== Arabidopsis thaliana Probable sucrose-phosphatase 2 (SPP2) ==

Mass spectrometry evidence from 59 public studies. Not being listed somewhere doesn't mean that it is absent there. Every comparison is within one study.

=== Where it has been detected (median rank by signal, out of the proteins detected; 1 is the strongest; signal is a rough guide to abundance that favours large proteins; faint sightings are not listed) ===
- leaf epidermis — rank 750 of 3700 (1 study)
- seed — rank 900 of 4400 (2 studies, 660 to 1100)
- cell suspension culture — rank 1100 of 4800 (1 study)
- whole plant — rank 1100 of 4600 (5 studies, 990 to 4000)
- leaf — rank 870 of 2700 (12 studies, middle half 660 to 960)
- seedling (Arabidopsis thaliana with Actinacidiphila bryophytorum) — rank 900 of 2400 (1 study)
- seedling — rank 1200 of 4000 (19 studies, middle half 820 to 1700)
- leaf epidermis (Arabidopsis thaliana with Fusarium graminearum) — rank 1200 of 3600 (1 study)
- shoot — rank 1400 of 4400 (5 studies, 1000 to 2800)
- rosette — rank 1100 of 3100 (4 studies, 660 to 1500)
- seedling (Arabidopsis thaliana with Actinacidiphila cocklensis) — rank 1000 of 2400 (1 study)
- mature pollen — rank 1400 of 3700 (1 study)
- cultured cells — rank 2100 of 5100 (2 studies, 1400 to 2900)
- root — rank 2700 of 6600 (5 studies, 1600 to 3300)

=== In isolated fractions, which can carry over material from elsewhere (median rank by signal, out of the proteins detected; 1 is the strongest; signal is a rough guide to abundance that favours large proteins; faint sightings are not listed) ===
- hypocotyl, cytosol — rank 490 of 2900 (1 study)
- cell suspension culture, soluble fraction — rank 720 of 6000 (1 study)
- leaf, apoplastic fluid — rank 360 of 1300 (1 study)
- seed, monosomes — rank 1100 of 6300 (1 study)
- seed, polysomes — rank 1300 of 6400 (1 study)

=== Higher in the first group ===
- 72 h vs 48 h after imbibition [seeds of Arabidopsis thaliana Col-0]: 2.7× (n=3)
- 150 mM NaCl for 2 days vs untreated, in Col-0 [seedlings of Arabidopsis thaliana Col-0]: 2× (n=3)
- nitrogen starvation vs control with nitrogen, in atg5 knockout [Arabidopsis thaliana plants]: 1.6× (n=4)
- nitrogen starvation vs control with nitrogen, in atg7 knockout [Arabidopsis thaliana plants]: 1.7× (n=4)
- nitrogen starvation vs control with nitrogen, in atg8 nine-gene mutant [Arabidopsis thaliana plants]: 1.5× (n=4)

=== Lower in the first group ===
- carbon starvation vs control with carbon, in atg7 knockout [Arabidopsis thaliana plants]: 1.5× (n=4)
- carbon starvation vs control with carbon, in atg8 nine-gene mutant [Arabidopsis thaliana plants]: 1.5× (n=4)

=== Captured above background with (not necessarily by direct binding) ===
- YFP-PAD4 pull-down vs YFP alone [GFP-trap pull-downs from rosette leaves of Arabidopsis thaliana 6 h after Pf0-1 avrRps4 infiltration]: 11× (n=4)
- SAG101-YFP pull-down vs YFP alone [GFP-trap pull-downs from rosette leaves of Arabidopsis thaliana 6 h after Pf0-1 avrRps4 infiltration]: 5.2× (n=4)
- YFP-RH3 pull-down vs untransformed control, Pst DC3000 hrcC- inoculated [anti-GFP pull-downs from leaves of adult Arabidopsis thaliana plants inoculated with Pseudomonas syringae pv. tomato DC3000 hrcC-]: 6.5× (n=3)
- YFP-RH3 pull-down vs untransformed control, Pst DC3000 (HopZ1a) inoculated [anti-GFP pull-downs from leaves of adult Arabidopsis thaliana plants inoculated with Pseudomonas syringae pv. tomato DC3000 (HopZ1a)]: 5.9× (n=3)
- SWP73A-YFP pull-down vs YFP-only control [anti-GFP pull-downs from three-week-old Arabidopsis thaliana plants]: 4.2× (n=6)
- SWP73B-YFP pull-down vs YFP-only control [anti-GFP pull-downs from three-week-old Arabidopsis thaliana plants]: 3.3× (n=6)
- AtMC3-GFP pull-down vs wild-type (no GFP) pull-down, both well-watered [anti-GFP pull-downs from 3-week-old Arabidopsis thaliana plants]: 4.1× (n=4)
- AtMC3-GFP pull-down vs wild-type (no GFP) pull-down, both after water withdrawal for 5 days [anti-GFP pull-downs from 3-week-old Arabidopsis thaliana plants]: 8.2× (n=4)